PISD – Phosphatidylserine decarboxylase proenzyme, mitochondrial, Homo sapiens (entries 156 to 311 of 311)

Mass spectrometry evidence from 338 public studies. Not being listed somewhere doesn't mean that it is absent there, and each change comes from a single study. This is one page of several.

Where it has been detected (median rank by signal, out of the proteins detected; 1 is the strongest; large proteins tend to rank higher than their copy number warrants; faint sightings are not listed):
• synovial fibroblasts; no. 4100 of 6000 (1 study)
• Mast97 cells; no. 5000 of 8700 (1 study)
• D283 Med cells; no. 5200 of 9600 (1 study)
• U-87 MG cells; no. 4700 of 7900 (2 studies, 4700 to 4800)
• NCI-H1975 cells; no. 4800 of 7900 (1 study)
• transplanted colon organoids; no. 4400 of 6700 (1 study)
• HEK293 cells; no. 4700 of 7700 (15 studies, middle half 4000 to 5200)
• HFFF-TERT fibroblasts (Homo sapiens with Human betaherpesvirus 5); no. 4700 of 7800 (1 study)
• VCaP cells; no. 4500 of 7100 (1 study)
• synovial membrane; no. 4500 of 7000 (1 study)
• placenta barrier model; no. 4500 of 7000 (1 study)
• Ewing sarcoma cells; no. 4600 of 7300 (1 study)
• MDA-MB-468 cells; no. 5100 of 8800 (2 studies, 4000 to 6100)
• liver sinusoidal endothelial cells; no. 4500 of 6800 (1 study)
• pancreatic islets; no. 4500 of 6900 (1 study)
• A673 cells; no. 4300 of 6300 (1 study)
• SW1463 cells; no. 5100 of 8600 (1 study)
• colorectal tumor; no. 5500 of 10000 (1 study)
• metastatic pancreatic ductal adenocarcinoma tumor; no. 4600 of 7000 (1 study)
• patient-derived tumoroids; no. 4500 of 6600 (1 study)
• cervical squamous cell carcinoma cells; no. 4400 of 6300 (1 study)
• PC-3 cells; no. 4800 of 7600 (3 studies, 3700 to 6100)
• ovarian tumor; no. 4800 of 7700 (2 studies, 3800 to 5800)
• T-REx-293 cells; no. 5200 of 8900 (1 study)
• lung adenocarcinoma cells; no. 4700 of 7100 (2 studies, 3500 to 5800)
• iPSC-derived microglia; no. 4500 of 6500 (1 study)
• MCF7 and T47D cells; no. 4800 of 7400 (1 study)
• H441 cells; no. 4900 of 7700 (2 studies, 4500 to 5300)
• iPSC-derived macrophages; no. 5300 of 9100 (1 study)
• LS1034 cells; no. 5000 of 7900 (1 study)
• iPSC-derived neural cells; no. 5100 of 8300 (1 study)
• Panc-1 cells; no. 5000 of 7800 (3 studies, 3400 to 5700)
• iPSC-derived cardiac cells; no. 4600 of 6800 (1 study)
• MAST109 cells; no. 5300 of 8700 (1 study)
• kidney endothelial cells; no. 5200 of 8500 (1 study)
• mobilized peripheral blood CD34+ cells; no. 5200 of 8300 (1 study)
• HFFF2 cells (Homo sapiens with Human betaherpesvirus 5); no. 4700 of 6800 (1 study)
• valve interstitial cells; no. 5000 of 7600 (1 study)
• SaOS-2 cells; no. 4800 of 7000 (1 study)
• hESC-derived organoids; no. 4800 of 7200 (1 study)
• iPSC-derived neurons; no. 5000 of 7600 (2 studies, 4500 to 5400)
• colon organoids; no. 5000 of 7500 (1 study)
• hTERT RPE-1 cells; no. 4900 of 7100 (1 study)
• JJN-3 cells; no. 5300 of 8400 (1 study)
• NCI-H2030 cells; no. 5100 of 7900 (1 study)
• H1299 cells; no. 5000 of 7500 (2 studies, 4700 to 5400)
• LP-1 cells; no. 5200 of 8100 (1 study)
• RC-K8 cells; no. 5100 of 7800 (1 study)
• lentoid bodies; no. 5400 of 8700 (1 study)
• Flp-In 293 cells; no. 5100 of 7700 (1 study)
• TT cells; no. 5300 of 8100 (1 study)
• embryoid bodies; no. 5000 of 7200 (1 study)
• BLM cells; no. 5200 of 7700 (1 study)
• A549 cells; no. 5400 of 8200 (3 studies, 4800 to 5600)
• lung endothelial cells; no. 5500 of 8500 (1 study)
• SH-SY5Y cells; no. 5600 of 8700 (5 studies, 4600 to 6100)
• LPS141 cells; no. 5400 of 8200 (1 study)
• HUVEC; no. 5500 of 8500 (3 studies, 4000 to 5800)
• SK-MEL-28 cells; no. 6200 of 11000 (1 study)
• cardiac endothelial cells; no. 5500 of 8400 (1 study)
• urothelial cells; no. 5200 of 7500 (1 study)
• endothelial colony forming cells; no. 5500 of 8300 (1 study)
• brain endothelial cells; no. 5600 of 8500 (1 study)
• BT-20 cells; no. 5500 of 8100 (1 study)
• aortic endothelial cells; no. 5800 of 8600 (1 study)
• blood outgrowth endothelial cells; no. 5700 of 8300 (1 study)
• KCNR cells; no. 5900 of 8700 (1 study)
• lung; no. 6300 of 9800 (2 studies, 5600 to 6900)
• A549 cells (Homo sapiens with Influenza A virus); no. 5900 of 8600 (1 study)
• MDA-MB-231 cells; no. 6500 of 9400 (3 studies, 5000 to 6500)

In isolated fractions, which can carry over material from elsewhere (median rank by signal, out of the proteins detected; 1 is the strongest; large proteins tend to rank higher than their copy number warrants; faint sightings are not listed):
• HCT116 cells, mitochondria; no. 340 of 2700 (1 study)
• THP-1 macrophages, lipid droplets; no. 440 of 1600 (1 study)
• K562 cells, mitochondria; no. 860 of 3100 (1 study)
• HEK293 cells, mitochondria; no. 1000 of 4200 (1 study)
• angular gyrus, sarkosyl-insoluble fraction; no. 1700 of 7500 (1 study)

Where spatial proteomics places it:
• mitochondrion; U2OS cells, NCI-H1568 cells, NCI-H1975 cells, NCI-H2009 cells, NCI-H727 cells, Flp-In 293 cells, MRC-5 cells, liver, HEK293 cells
• mitochondrial membrane; HCC827 cells, NCI-H322 cells, U251 cells

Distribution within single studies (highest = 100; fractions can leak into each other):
• upper aerodigestive tract cancer cell lines 100, esophagus cancer cell lines 66, thyroid cancer cells 66, kidney cancer cell lines 63, down to biliary tract cancer cell lines 32
• SUM185PE cells 100, HCC2157 cells 80, MDA-MB-468 cells 77, MDA-MB-453 cells 72, down to BT-549 cells 52
• SU.86.86 cells 100, KYSE-270 cells 72, TT cells 35, COR-L24 cells 12
• HuH-6 cells 100, Hep3B cells 60, HepG2 cells 60, Huh7 cells 27, down to SNU-182 cells 7
• Huh-6 cells 100, Hep3B cells 60, HepG2 cells 59, Huh7 cells 27, down to SNU-182 cells 7
• JHOC-5 cells 100, CaOV3 cells 34, OVSAHO cells 28, NIH:OVCAR-3 cells 17, down to SK-OV-3 cells 17
• fractions of MDA-MB-231 cells: motile vesicles 100, large extracellular vesicles 72, blebbisomes 67

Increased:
• human A375 melanoma cells | riboflavin-deficient vs 1 µM riboflavin medium, 144 h | 1.5× (n=5)
• primary B cells isolated from human peripheral blood and cultured | EBV infection (2 days) vs uninfected | 1.7× (n=3)
• primary B cells isolated from human peripheral blood and cultured | EBV infection (4 days) vs uninfected | 2.1× (n=3)
• primary B cells isolated from human peripheral blood and cultured | EBV infection (7 days) vs uninfected | 2× (n=3)
• primary B cells isolated from human peripheral blood and cultured | EBV infection (14 days) vs uninfected | 1.9× (n=3)
• adipocytes differentiated in culture from stromal vascular fraction cells of human subcutaneous adipose tissue | rosiglitazone vs solvent control | 2× (n=7)
• FACS-sorted erythroid cells from in vitro differentiation of human CD34+ hematopoietic stem and progenitor cells | late basophilic stage vs proerythroblast/early basophilic stage | 1.7× (n=4)
• FACS-sorted erythroid cells from in vitro differentiation of human CD34+ hematopoietic stem and progenitor cells | polychromatophilic stage vs late basophilic stage | 1.6× (n=4)
• human HCT116 colon cancer cells | 20 µM berberine vs DMSO control | 2.6× (n=3, technical repeats)
• human HCT116 cells with auxin-inducible degron-tagged UPF1 | auxin-induced UPF1 depletion (18 h) vs DMSO | 1.6× (n=5)
• human HCT116 cells with auxin-inducible degron-tagged UPF1 | auxin-induced UPF1 depletion (24 h) vs DMSO | 1.5× (n=4)
• human HEK293 Flp-In T-REx cells with tetracycline-induced KRAS-APEX2 fusion | KRAS G13D vs wild-type KRAS expression | 1.6× (n=3)
• human HEK293 wild-type cells | hypoxia (1% O2, 1 week) vs normoxia (21% O2) | 1.6× (n=3)
• human HFF-1 foreskin fibroblasts | HCMV infection (72 h) vs mock, in wild-type cells | 1.5× (n=4)
• human HMC3 microglial cells | Torin2 (24 h) vs DMSO | 1.5× (n=3)
• human Ff-I01 iPSCs differentiated into hepatocyte-like cells in 2D culture | day 7 of differentiation vs day 0 iPSCs | 2.6× (n=3)
• human Ff-I01 iPSCs differentiated into hepatocyte-like cells in 2D culture | day 9 of differentiation vs day 0 iPSCs | 2.4× (n=3)
• human Ff-I01 iPSCs differentiated into hepatocyte-like cells in 2D culture | day 11 of differentiation vs day 0 iPSCs | 2.5× (n=3)
• human Ff-I01 iPSCs differentiated into hepatocyte-like cells in 2D culture | day 13 of differentiation vs day 0 iPSCs | 2.6× (n=3); this study has 2 more such comparisons
• human ReNcell neural stem cells differentiated into neurons | day 18 vs day 0 of neuronal induction, 2D culture | 1.5× (n=2)
• human SH-SY5Y neuroblastoma cells | differentiation for 10 days vs undifferentiated, wild type | 3.4× (n=3)
• vastus lateralis skeletal muscle of adult men | long-term endurance training vs untrained, in men | 1.3× (n=9)
• human U251 glioblastoma cells under continuous temozolomide treatment | temozolomide for 6 days vs untreated | 1.6× (n=5)
• human U-2 OS osteosarcoma cells | 32 °C vs 37 °C in non-silencing control cells | 1.9× (n=4)
• human U-2 OS osteosarcoma cells | 32 °C vs 37 °C in CPSF6 knockdown cells | 1.5× (n=4)
• primary human umbilical vein endothelial cells (HUVEC) | 1 mM glyoxal (48 h) vs untreated | 1.8× (n=4)

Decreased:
• human A1847 ovarian cancer cells | dBET6-resistant vs parental | 1.7× (n=4)
• human ASC/TERT1 adipose-derived mesenchymal stem cells carrying an empty vector | osteogenic induction for 14 days vs growth medium (day 0), mock control cells | 1.8× (n=3)
• human ASC/TERT1 adipose-derived mesenchymal stem cells carrying a control shRNA vector | osteogenic induction for 14 days vs growth medium (day 0), control shRNA cells | 1.6× (n=3)
• brain tissue from human donors | c9+FTLD-TDP vs healthy control | 1.7× (n=10)
• human cerebral organoids derived from stem cells | day 25 vs day 0 of differentiation | 1.3× (n=4)
• human cerebral organoids derived from stem cells | day 43 vs day 0 of differentiation | 1.3× (n=4)
• human cerebral organoids derived from stem cells | day 70 vs day 0 of differentiation | 1.4× (n=4)
• human cerebral organoids derived from stem cells | day 120 vs day 0 of differentiation | 1.4× (n=4)
• colorectal carcinoma tissue vs colorectal adenoma tissue | colorectal cancer vs adenoma | 1.9× (n=30)
• embryoid bodies differentiated from human hi12 iPSCs vs human hi12 induced pluripotent stem cells | embryoid bodies vs iPSCs | 1.5× (n=3)
• frontal cortex tissue homogenates from human donors | cerebral amyloid angiopathy vs non-demented controls (Braak 0-3) | 1.6× (n=5)
• human HCC827 lung adenocarcinoma cells | gefitinib-resistant HCC827/GR vs parental HCC827 | 2.2× (n=3)
• human HCT116 colon cancer cells | 40 µM berberine vs DMSO control | quantified only in control (n=3, technical repeats)
• human HEK293 cells | ATP5F1B knockout vs wild type | 1.5× (n=3)
• human HEK cells with inducible His-tagged SPG7 | doxycycline-induced SPG7 E409Q vs uninduced (DMSO) | 3.1× (n=5)
• human HEK293T cells | chronic heat stress 39 °C for 4 days vs 37 °C, Hsp90α knockout | 1.6× (n=3)
• human HEK293T cells | chronic heat stress 39 °C for 1 day vs 37 °C, Hsp90β knockout | 1.6× (n=3)
• human HEK293T cells | chronic heat stress 39 °C for 4 days vs 37 °C, Hsp90β knockout | 1.6× (n=3)
• 3D spheroids of primary human hepatocytes | serum-free substitute vs fetal bovine serum at seeding, 2 weeks culture | quantified only in FBS week 2 (n=4)
• human iPSC-derived cells carrying doxycycline-inducible NGN2, cultured feeder-free | day 7 of neuronal induction vs undifferentiated iPSCs | 2.4× (n=3)
• human iPSC-derived cells carrying doxycycline-inducible NGN2, cultured feeder-free | day 14 of neuronal induction vs undifferentiated iPSCs | 1.9× (n=3)
• human KOLF2.1J iPSCs differentiated into neurons in culture | day 3 of neuronal differentiation vs undifferentiated iPSCs | 2.2× (n=5)
• human KOLF2.1J iPSCs differentiated into neurons in culture | day 7 of neuronal differentiation vs undifferentiated iPSCs | 2× (n=5)
• human KOLF2.1J iPSCs differentiated into neurons in culture | day 10 of neuronal differentiation vs undifferentiated iPSCs | 3.4× (n=5)
• human KOLF2.1J iPSCs differentiated into neurons in culture | day 14 of neuronal differentiation vs undifferentiated iPSCs | 2.6× (n=5); this study has 2 more such comparisons
• human LNCaP cells | compound T (48 h) vs DMSO | 5.6× (n=3)
• human MCF10A cells | TGF-β1 (10 days) vs untreated | 1.4× (n=2)
• human PaTu-8902 pancreatic cancer cells | 5 uM brequinar (7 days) vs DMSO | 1.4× (n=3)
• human PC-3 prostate cancer cells | β-boswellic acid (50 µM, 48 h) vs untreated | 1.9× (n=3)
• in vitro differentiated human SGBS adipocytes | 10 µM TBBPA vs DMSO (8 days) | 1.8× (n=4)
• human SKOV3-IP1 ovarian cancer cells | 500 nM decitabine vs untreated | 2.1× (n=3)
• human SW620 colorectal adenocarcinoma cells vs human SW480 colorectal adenocarcinoma cells | SW620 vs SW480 cells | 1.5× (n=3)
• PMA-differentiated human THP-1 macrophages | MVA infection (12 h) vs mock-infected (12 h) | 1.3× (n=2)
• PMA-differentiated human THP-1 macrophages | MVA infection with cytosine arabinoside (12 h) vs mock-infected (12 h) | 1.4× (n=2)

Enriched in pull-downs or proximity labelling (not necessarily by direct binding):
• anti-FLAG pull-downs from human cultured cells | TMEM126A-Flag pull-down vs wild-type control, digitonin | quantified only in TMEM126A-Flag Dig (n=3)
• Strep-Tactin pull-downs from human HEK293 Jump-In cells expressing Strep-HA tagged bait | SLC6A8 wild-type pull-down vs GFP alone | quantified only in SLC6A8 WT (n=2)
• GFP-Trap pull-downs from human HEK293 cells overexpressing EGFP-tagged constructs | EGFP-MAST1 truncation mast27 pull-down vs EGFP alone | 12× (n=3)
• GFP-Trap pull-downs from human HEK293 cells overexpressing EGFP-tagged constructs | EGFP-MAST1 truncation mast116 pull-down vs EGFP alone | 9.5× (n=3)
• anti-FLAG pull-downs from human HEK293T cells | NUDT5-3xFlag pull-down vs untagged control pull-down | 2.2× (n=3, technical repeats)
• anti-His pull-downs from human HEK293T Flp-In T-REx cells after DSP cross-linking and digitonin lysis | AFG3L2-His pull-down vs cells without His-tagged bait | 3.8× (n=4)
• anti-HA pull-downs from human HT29 colorectal cancer cells with doxycycline-induced transgene | POU5F1B-HA pull-down vs GFP control | quantified only in HT29 POU5F1B (n=3)

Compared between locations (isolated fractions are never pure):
• Homo sapiens CD4+ T cells | membrane/organelle fraction vs cytosol, resting cells | 3× higher (n=3)
• Homo sapiens | hepatic stellate cells vs hepatocytes | 3.3× lower (n=3)
• Homo sapiens | HepG2 cells vs PH5CH hepatocytes | 4.8× higher (n=3)
• Homo sapiens | liver sinusoidal endothelial cells vs hepatocytes | 2.9× lower (n=3)
• extracellular vesicles from human MDA-MB-231 breast cancer cells | MoVes vs small EVs | quantified only in MoVes (n=3)